NAD-dependent protein deacetylase sirtuin-2 (SIRT2) in Bos taurus

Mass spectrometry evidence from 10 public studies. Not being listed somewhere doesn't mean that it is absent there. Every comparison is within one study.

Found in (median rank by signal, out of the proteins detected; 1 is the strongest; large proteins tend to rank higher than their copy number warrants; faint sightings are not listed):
cerebral cortex  #160 of 1200 (1 study)
submandibular gland  #740 of 3100 (1 study)
kidney  #1100 of 5200 (1 study)
arcuate nucleus  #1100 of 4300 (1 study)
rumen epithelium  #1100 of 3000 (1 study)
myoblasts  #1600 of 4800 (1 study)
anterior pituitary  #2300 of 3800 (1 study)
granulosa cells  #2700 of 4100 (1 study)
testis  #3000 of 4400 (1 study)

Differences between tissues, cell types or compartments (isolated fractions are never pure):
insoluble fraction of lens cortex fiber cells from bovine lenses; outer cortex region 1 vs outer cortex region 2: 1.8x lower (n=4)